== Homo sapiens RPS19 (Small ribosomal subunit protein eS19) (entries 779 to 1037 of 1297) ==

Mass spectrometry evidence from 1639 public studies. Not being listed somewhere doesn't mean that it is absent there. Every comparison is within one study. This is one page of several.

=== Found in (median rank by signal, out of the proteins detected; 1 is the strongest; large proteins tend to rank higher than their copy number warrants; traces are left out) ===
  pleura — no. 940 of 5500 (1 study)
  outer annulus fibrosus — no. 490 of 1500 (1 study)
  hepatocyte-like cells — no. 730 of 3300 (1 study)
  monocytes (Homo sapiens with Zika virus) — no. 680 of 2800 (1 study)
  right atrium — no. 930 of 5200 (2 studies, 830 to 1000)
  HFE cells — no. 530 of 1700 (1 study)
  subplate — no. 370 of 830 (1 study)
  NCH82 cells — no. 660 of 2600 (1 study)
  adipocytes — no. 800 of 3700 (2 studies, 280 to 1300)
  adipose tissue mast cells — no. 710 of 3000 (1 study)
  acute myeloid leukemia cells — no. 860 of 4300 (1 study)
  internal thoracic artery endothelial cells — no. 720 of 3000 (1 study)
  appendix — no. 590 of 2000 (1 study)
  thyroid — no. 580 of 1900 (3 studies, 490 to 670)
  skeletal muscle fibers — no. 640 of 2300 (6 studies, 280 to 1600)
  SW1710 cells — no. 670 of 2500 (1 study)
  nucleus pulposus — no. 390 of 830 (1 study)
  intracellular in epithelial cells (Pseudomonas aeruginosa with Homo sapiens) — no. 880 of 4200 (1 study)
  lymphoblastoid cells — no. 810 of 3600 (2 studies, 710 to 920)
  oocytes — no. 590 of 1900 (1 study)
  spinal cord — no. 390 of 820 (1 study)
  breast — no. 660 of 2300 (6 studies, 350 to 1100)
  subcutaneous adipose tissue — no. 770 of 3100 (4 studies, 720 to 810)
  thrombus — no. 670 of 2300 (1 study)
  neutrophils — no. 770 of 3100 (4 studies, 500 to 1600)
  skin mast cells — no. 760 of 2900 (1 study)
  cerebral cortex — no. 960 of 4600 (6 studies, 200 to 1300)
  placenta — no. 560 of 1600 (3 studies, 260 to 580)
  hippocampus — no. 910 of 4100 (4 studies, 720 to 1100)
  ileal surface epithelium — no. 460 of 1100 (1 study)
  retinal pigment epithelium — no. 1200 of 7100 (1 study)
  skull — no. 920 of 4200 (2 studies, 390 to 1500)
  alveoli — no. 540 of 1400 (1 study)
  skeletal muscle organoids — no. 430 of 920 (1 study)
  HEK293T cells (Homo sapiens with Severe acute respiratory syndrome coronavirus 2) — no. 1000 of 5200 (1 study)
  meninges — no. 770 of 2800 (2 studies, 550 to 980)
  cartilage — no. 360 of 620 (1 study)
  iPSC-derived skeletal muscle cells — no. 500 of 1200 (1 study)
  femoral artery — no. 890 of 3600 (1 study)
  sperm — no. 860 of 3300 (8 studies, middle half 710 to 1400)
  Tig120 fibroblasts — no. 880 of 3500 (1 study)
  ocular surface — no. 600 of 1600 (1 study)
  MDA-MB-435 cells — no. 680 of 2000 (1 study)
  decidua — no. 660 of 1900 (1 study)
  gastric tumor tissue — no. 580 of 1500 (1 study)
  Hs68 cells — no. 520 of 1200 (1 study)
  skeletal muscle — no. 710 of 2200 (15 studies, middle half 630 to 800)
  kidney cortex — no. 860 of 3100 (3 studies, 140 to 970)
  sonicate fluid — no. 810 of 2700 (1 study)
  prefrontal cortex — no. 1100 of 5100 (2 studies, 910 to 1300)
  uterosacral ligament — no. 460 of 870 (1 study)
  3D intestinal model (Homo sapiens with Entamoeba histolytica) — no. 550 of 1200 (1 study)
  MO3.13 cells — no. 640 of 1700 (4 studies, 150 to 1800)
  JJN-3 cells — no. 1500 of 8400 (1 study)
  heart — no. 860 of 2800 (5 studies, 280 to 1200)
  trigeminal ganglion — no. 780 of 2300 (1 study)
  bronchoalveolar lavage fluid — no. 940 of 3300 (2 studies, 900 to 990)
  1411H cells — no. 750 of 2100 (1 study)
  tear fluid and conjunctival cells — no. 550 of 1100 (1 study)
  macrophages — no. 1000 of 3600 (2 studies, 610 to 1400)
  WI-38 cells — no. 840 of 2500 (1 study)
  urothelial tumoroids — no. 1000 of 3800 (1 study)
  muscle-tendon tissue — no. 920 of 3000 (1 study)
  3D intestinal model — no. 560 of 1100 (1 study)
  visceral adipose tissue — no. 810 of 2300 (3 studies, 710 to 860)
  carotid artery — no. 810 of 2200 (1 study)
  pancreatic tumor stroma — no. 770 of 1900 (1 study)
  kidney tubulointerstitium — no. 1500 of 6800 (1 study)
  PEO1 cells — no. 1400 of 6300 (1 study)
  sputum — no. 840 of 2200 (2 studies, 390 to 1300)
  anus — no. 910 of 2600 (1 study)
  bone marrow stromal stem cells — no. 1100 of 3700 (1 study)
  NCI-H929 cells — no. 1700 of 8500 (1 study)
  cerebellar cortex — no. 630 of 1100 (2 studies, 350 to 900)
  cultured adipocytes — no. 1400 of 6000 (1 study)
  dorsolateral prefrontal cortex — no. 990 of 2800 (1 study)
  epiretinal membrane — no. 630 of 1200 (1 study)
  sensorimotor cortex — no. 1100 of 3200 (1 study)
  Patu-T cells — no. 990 of 2800 (1 study)
  left atrial appendage — no. 880 of 2200 (1 study)
  urothelial tumor cells — no. 1200 of 3700 (1 study)
  sweat — no. 590 of 940 (1 study)
  dental pulp — no. 570 of 870 (1 study)
  blood neutrophils — no. 1200 of 3800 (9 studies, middle half 570 to 1300)
  carotid atherosclerotic plaque — no. 1100 of 3000 (2 studies, 740 to 1400)
  middle temporal gyrus — no. 1100 of 3200 (1 study)
  white matter — no. 1000 of 2600 (5 studies, 820 to 1600)
  frontal cortex — no. 1200 of 3700 (5 studies, 700 to 1600)
  skeletal muscle myotubes — no. 1200 of 3400 (2 studies, 450 to 2000)
  HBLAK cells — no. 1000 of 2400 (1 study)
  gastric tumor stroma — no. 820 of 1500 (1 study)
  dermal interstitial fluid — no. 760 of 1300 (1 study)
  parietal cortex — no. 1300 of 3700 (1 study)
  premotor cortex — no. 1300 of 3700 (1 study)
  adrenal medulla — no. 1100 of 2400 (1 study)
  iris — no. 1100 of 2800 (1 study)
  nasal secretions — no. 810 of 1400 (1 study)
  retina — no. 1400 of 4100 (2 studies, 1300 to 1400)
  right atrial appendage — no. 1400 of 3900 (1 study)
  occipital cortex — no. 1400 of 3800 (1 study)
  HFF cells infected with parasites (Toxoplasma gondii with Homo sapiens) — no. 1500 of 4000 (1 study)
  medulla oblongata — no. 1300 of 2900 (1 study)
  cerebellum — no. 1500 of 3700 (4 studies, 1100 to 2500)
  dental plaque (microbial community with Homo sapiens) — no. 1200 of 2500 (1 study)
  prostate tumor orthograft (Homo sapiens with Mus musculus) — no. 1400 of 3000 (1 study)
  temporal lobe — no. 1600 of 3800 (1 study)
  left ventricle myocardium — no. 1400 of 2800 (1 study)
  motor cortex — no. 1400 of 3000 (1 study)
  temporal artery — no. 1700 of 4200 (1 study)
  olfactory mucosa — no. 1500 of 3300 (1 study)
  substantia nigra — no. 1900 of 5000 (2 studies, 1300 to 2500)
  SUIT-2.028 cells — no. 1200 of 1700 (1 study)
  amygdala — no. 1200 of 1700 (1 study)
  mural thrombus — no. 1200 of 1700 (1 study)
  type 1 skeletal muscle fibers — no. 1300 of 1900 (1 study)
  brainstem — no. 1900 of 4000 (1 study)
  iPSC-derived retinal pigment epithelium — no. 2700 of 7600 (1 study)
  ABC-1 cells — no. 1800 of 3300 (1 study)
  occipital artery — no. 2100 of 4200 (1 study)
  soleus muscle — no. 2200 of 4700 (2 studies, 710 to 3700)
  olfactory bulb — no. 1900 of 3000 (2 studies, 1800 to 1900)
  myospheres — no. 1700 of 2500 (1 study)
  SCaBER cells — no. 2600 of 5400 (1 study)
  blood — no. 2200 of 3400 (1 study)
  Flp-In T-REx 293 cells — no. 4200 of 8300 (1 study)

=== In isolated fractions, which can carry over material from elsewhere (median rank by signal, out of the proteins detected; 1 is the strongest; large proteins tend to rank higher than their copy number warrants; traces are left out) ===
  iPSC-derived cardiac fibroblast matrix, decellularized extracellular matrix — no. 23 of 5700 (1 study)
  IMR-90 cells, insoluble fraction — no. 43 of 7300 (1 study)
  J82 cells, extracellular matrix — no. 11 of 430 (1 study)
  UM-UC-3 cells, extracellular matrix — no. 20 of 650 (1 study)
  T24 cells, extracellular matrix — no. 26 of 880 (1 study)
  HEK293 cells, extracellular vesicles — no. 25 of 770 (1 study)
  apoptotic bodies, extracellular vesicles — no. 43 of 2200 (1 study)
  umbilical vein endothelial cells, mitochondria (Homo sapiens with Acinetobacter baumannii) — no. 46 of 2600 (1 study)
  HEK293 cells, Sarkosyl-soluble fraction — no. 58 of 3300 (1 study)
  U-87 MG cells, histones — no. 19 of 320 (1 study)
  HEK293F cells, sucrose cushion pellet — no. 55 of 2000 (1 study)
  MDS-L cells, nucleus — no. 67 of 2400 (1 study)
  mammary epithelial cells, ribosomes — no. 44 of 880 (1 study)
  MCF7 cells, cytosol — no. 45 of 810 (1 study)
  HEK293 cells, nucleoplasm — no. 96 of 3700 (2 studies, 96 to 97)
  umbilical vein endothelial cells, mitochondria — no. 87 of 2900 (1 study)
  HEK293 cells, polysome fractions 11-20 — no. 82 of 2300 (1 study)
  fibroblasts, ribosomes — no. 35 of 400 (1 study)
  AC16 cells, extracellular vesicles — no. 80 of 2000 (1 study)
  HEK293 cells, polysome fractions 9-10 — no. 97 of 2900 (1 study)
  BLaER1 cells, chromatin — no. 130 of 4800 (1 study)
  NGP cells, plasma membrane — no. 140 of 5500 (1 study)
  HEK293F cells, cytoplasm — no. 140 of 5700 (1 study)
  rhabdomyosarcoma cells, membranes — no. 130 of 4500 (1 study)
  MDA-MB-231 cells, cytosol — no. 120 of 4200 (1 study)
  Huh7 cells, polysomes — no. 61 of 990 (1 study)
  Huh7 cells, polysomes (Homo sapiens with Zika virus) — no. 61 of 960 (1 study)
  HEK293 cells, cytosol — no. 120 of 3500 (1 study)
  endothelial cells, extracellular vesicles — no. 67 of 1100 (1 study)
  Huh7 cells, polysomes (Homo sapiens with Dengue virus) — no. 60 of 880 (1 study)
  Huh7 cells, polysomes (Homo sapiens with Poliovirus) — no. 65 of 990 (1 study)
  H1299 cells, extracellular vesicles — no. 53 of 640 (1 study)
  induced pluripotent stem cells, mitochondria-enriched membranes — no. 130 of 3300 (1 study)
  BEAS-2B cells, cytoplasm — no. 140 of 3800 (1 study)
  U2OS cells, microtubule-enriched residue — no. 130 of 2800 (1 study)
  coronary artery endothelial cells, nucleus — no. 82 of 1200 (1 study)
  pancreatic cancer cell lines, cell surface — no. 150 of 3600 (1 study)
  HEK293F cells, microsomes — no. 150 of 3500 (1 study)
  kidney organoids, cellular fraction — no. 170 of 4100 (1 study)
  HCT116 cells, cytoplasm — no. 150 of 3200 (1 study)
  engineered vascular tissue, soluble extract — no. 240 of 8100 (1 study)
  intestinal organoids, culture medium — no. 26 of 92 (1 study)
  fibroblasts, organelles — no. 220 of 6700 (1 study)
  fibroblasts, organelles (Homo sapiens with Murine respirovirus) — no. 230 of 6700 (1 study)
  U2OS cells, mitochondria-enriched membranes — no. 170 of 3900 (1 study)
  SK-N-AS cells, plasma membrane — no. 190 of 4400 (1 study)
  Expi293F cells, ribosomes — no. 57 of 410 (1 study)
  activated naive B cells, cytoplasm — no. 68 of 560 (1 study)
  SK-N-BE(2)-C cells, plasma membrane — no. 200 of 4900 (1 study)
  MIA PaCa-2 cells, membranes — no. 140 of 2300 (1 study)
  SW1353 cells, ribosomes — no. 57 of 360 (1 study)
  HEK293F cells, cytosol — no. 160 of 2900 (1 study)
  16HBE14o- cells, extracellular vesicles — no. 89 of 830 (1 study)
  A549 cells, early endosomes (Homo sapiens with Influenza A virus) — no. 270 of 7400 (1 study)
  NCCIT cells, membranes — no. 180 of 3400 (1 study)
  KU812 cells, RNA-binding proteome — no. 120 of 1400 (1 study)
  kidney organoids, extracellular matrix — no. 190 of 3500 (1 study)
  foreskin fibroblasts, cytoplasm — no. 250 of 5900 (1 study)
  HPDE6-C7 cells, cell-derived extracellular matrix — no. 79 of 570 (1 study)
  SH-SY5Y cells, plasma membrane — no. 230 of 4600 (1 study)
  MDA-MB-231 cells, nucleus — no. 230 of 4600 (1 study)
  dermal fibroblasts, extracellular matrix — no. 130 of 1400 (1 study)
  OE21 cells, culture medium — no. 120 of 1200 (1 study)
  U937 cells, culture medium — no. 170 of 2100 (1 study)
  pancreatic stellate cells, culture medium — no. 180 of 2100 (1 study)
  NCI-H358 tumoroids, extracellular matrix extract — no. 200 of 2500 (1 study)
  circulating angiogenic cells, culture medium — no. 130 of 1100 (1 study)
  MCF-7 cells, extracellular vesicles — no. 200 of 2400 (2 studies, 100 to 290)
  NCI-H2081 cells, culture medium — no. 150 of 1400 (1 study)
  substantia nigra, neuromelanin granules — no. 170 of 1800 (1 study)
  MCF7 cells, nucleus — no. 130 of 980 (1 study)
  induced pluripotent stem cells, culture medium — no. 170 of 1600 (1 study)
  HEK293 cells, soluble fraction — no. 280 of 4300 (1 study)
  salivary pellicle, 3-min pellicle — no. 92 of 470 (1 study)
  A549 cells, nucleus — no. 170 of 1500 (1 study)
  melanoma cells, 40S ribosomal subunits — no. 93 of 460 (1 study)
  liver, microsomes — no. 270 of 3800 (1 study)
  Kelly cells, plasma membrane — no. 250 of 3400 (1 study)
  activated naive B cells, membranes — no. 78 of 290 (1 study)
  virions (Zaire ebolavirus with Homo sapiens) — no. 270 of 3300 (1 study)
  Jurkat cells, extracellular vesicles — no. 300 of 4100 (2 studies, 180 to 430)
  myotubes, culture medium — no. 240 of 2500 (1 study)
  myoblasts, membranes — no. 270 of 3000 (1 study)
  NBL-S cells, plasma membrane — no. 360 of 4800 (1 study)
  SK-BR-3 cells, membranes — no. 260 of 2500 (1 study)
  BJ fibroblasts, protein aggregates — no. 200 of 1500 (1 study)
  fibroblasts, mitochondria-enriched membranes — no. 290 of 3100 (1 study)
  trophectoderm stem cells, nanovesicles — no. 240 of 2100 (1 study)
  U2OS cells, chromatin — no. 360 of 4400 (2 studies, 200 to 510)
  Jurkat cells, nucleus — no. 240 of 1900 (1 study)
  vascular smooth muscle cells, extracellular vesicles — no. 260 of 2300 (2 studies, 150 to 380)
  A549 cells, late endosomes (Homo sapiens with Influenza A virus) — no. 460 of 7200 (1 study)
  SK-OV-3 cells, extracellular vesicles — no. 190 of 1200 (1 study)
  SHEP21N cells, membranes — no. 320 of 3200 (1 study)
  MEG-01 cells, secretome — no. 280 of 2300 (1 study)
  KE-37 cells, centrosomes — no. 310 of 3000 (1 study)
  T-47D cells, extracellular vesicles — no. 150 of 690 (1 study)
  HUVEC, extracellular matrix deposit — no. 240 of 1700 (1 study)
  lung fibroblasts, extracellular matrix — no. 170 of 850 (1 study)
  cerebral cortex, microvessels — no. 460 of 6100 (1 study)
  MRC-5 cells, membranes — no. 320 of 2800 (1 study)
  HEK293F cells, nucleus — no. 430 of 5100 (1 study)
  KG-1a cells, SMA-resistant membranes — no. 310 of 2700 (1 study)
  HL-60 cells, nucleus — no. 240 of 1600 (2 studies, 150 to 340)
  HEK293 cells, exported nanoparticle-condensate complexes — no. 310 of 2500 (1 study)
  Expi293F cells, extracellular vesicles — no. 330 of 2900 (1 study)
  salivary pellicle, pellicle — no. 130 of 430 (1 study)
  U2OS cells, mitochondrial membranes — no. 390 of 3600 (1 study)
  MOLM-14 cells, extracellular vesicles — no. 350 of 2800 (1 study)
  IMR-5 cells, plasma membrane — no. 440 of 4500 (1 study)
  cancer-associated myofibroblasts, culture medium — no. 210 of 1000 (1 study)
  HAP1 cells, mitochondria — no. 350 of 2700 (1 study)
  HaCaT cells, culture medium — no. 240 of 1300 (1 study)
  MDA-MB-231 cells, perchloric acid-soluble fraction — no. 160 of 540 (1 study)
  breast fibroblasts, extracellular vesicles — no. 230 of 1100 (1 study)
  HEK293T cells, extracellular vesicles — no. 330 of 2300 (4 studies, 250 to 340)
  16HBE14o- cells, microvesicles (Homo sapiens with Mycobacteroides abscessus) — no. 470 of 4500 (1 study)
  iPSC-derived motor neurons, synaptosomes — no. 410 of 3300 (1 study)
  breast cancer bone metastatic cells, Dact1 condensates — no. 240 of 1100 (1 study)
  NB-EBC1 cells, plasma membrane — no. 510 of 5000 (1 study)
  glioblastoma cells, mitochondria-associated membranes — no. 630 of 7500 (1 study)
  PNT2 cells, membranes — no. 400 of 3000 (1 study)
  HCC4018 cells, culture medium — no. 280 of 1500 (1 study)
  KBM-7 cells, chromatin — no. 420 of 3200 (1 study)
  SH-SY5Y cells, extracellular neuromelanin-like granules — no. 320 of 1900 (1 study)
  iPSC-derived astrocytes, extracellular vesicles (Homo sapiens with JC polyomavirus) — no. 440 of 3600 (1 study)
  HEK293T cells, FUS droplets — no. 360 of 2400 (1 study)
  HCT116 cells, membranes — no. 420 of 3100 (2 studies, 360 to 470)
  neuroblastoma tumoroids, culture medium — no. 260 of 1200 (1 study)
  K562 cells, mitochondria insoluble fraction — no. 390 of 2700 (1 study)
  U2OS cells, nucleus — no. 380 of 2300 (2 studies, 250 to 500)
  C-33 A cells, cytoplasm — no. 380 of 2300 (1 study)
  HCT116 cells, nucleus — no. 480 of 3500 (3 studies, 240 to 920)
  16HBE14o- cells, microvesicles — no. 500 of 3800 (1 study)